Title: APZ42_030649 – Low-density lipoprotein receptor relative with 11 ligand-binding repeats, Daphnia magna

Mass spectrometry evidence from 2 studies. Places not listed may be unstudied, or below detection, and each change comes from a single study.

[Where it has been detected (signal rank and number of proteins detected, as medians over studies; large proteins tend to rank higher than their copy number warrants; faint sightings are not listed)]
whole body | no. 1600 of 4400 (1 study)
whole organism | no. 1300 of 2300 (1 study)
gut | no. 2100 of 5000 (1 study)